== Phaeodactylum tricornutum proteome response to iron-free gallium desferrichrome under iron deficiency ==

Iron-deficient cultures of the diatom Phaeodactylum tricornutum were given the hydroxamate siderophore desferrichrome loaded with gallium(III) for three days and compared with iron-deficient cultures without it. Gallium binds siderophores much like ferric iron but cannot be reduced, so the treatment exposes cells to the siderophore molecule without delivering any iron. Diatoms can take up siderophore-bound iron, and the study asked how the cell responds to the siderophore itself.

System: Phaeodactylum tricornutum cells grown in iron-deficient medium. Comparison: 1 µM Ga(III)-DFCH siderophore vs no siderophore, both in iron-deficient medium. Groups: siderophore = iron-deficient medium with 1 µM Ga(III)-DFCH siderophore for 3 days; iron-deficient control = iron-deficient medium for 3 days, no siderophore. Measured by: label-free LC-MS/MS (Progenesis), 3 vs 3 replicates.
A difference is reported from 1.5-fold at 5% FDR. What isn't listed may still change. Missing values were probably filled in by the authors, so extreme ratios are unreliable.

Of 2301 proteins compared, none was higher and 1 lower in “siderophore” than in “iron-deficient control”.

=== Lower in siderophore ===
Gene or accession	Description	Factor	q
219114320	predicted protein	2.7-fold	0.008

Under this strict test a single protein differed between treated and untreated cells: an uncharacterised predicted protein, 2.7-fold lower in cells given the gallium-loaded siderophore.